B3galt6, Hexosyltransferase, Rattus norvegicus

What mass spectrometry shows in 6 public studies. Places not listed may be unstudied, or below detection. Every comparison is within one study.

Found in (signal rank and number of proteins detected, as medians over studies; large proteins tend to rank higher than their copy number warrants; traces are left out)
R28 cells — rank 2000 of 4200 (1 study)
submandibular gland — rank 3000 of 4700 (1 study)
bone marrow mesenchymal stromal cells — rank 4200 of 7300 (1 study)
INS-1E cells — rank 5300 of 10000 (1 study)
spinal cord — rank 4500 of 7100 (1 study)

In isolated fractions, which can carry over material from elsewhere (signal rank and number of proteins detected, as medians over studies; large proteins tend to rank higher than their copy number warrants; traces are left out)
L6 myoblasts, membranes — rank 1700 of 6200 (1 study)

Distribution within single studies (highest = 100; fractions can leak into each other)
fractions of INS-1E cells: membranes 100, nucleus 58, whole 35

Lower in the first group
3 days of differentiation vs undifferentiated myoblasts — membrane-enriched fraction of rat L6 myoblast cell line differentiated into myotubes — 1.8× (n=3)
7-day myotubes vs undifferentiated myoblasts — membrane-enriched fraction of rat L6 myoblast cell line differentiated into myotubes — 2.4× (n=3)

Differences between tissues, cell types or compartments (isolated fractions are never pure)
membrane fraction vs total lysate — Rattus norvegicus INS-1E cells — 2.3× higher (n=3)
nucleus vs total lysate — Rattus norvegicus INS-1E cells — 1.6× higher (n=3)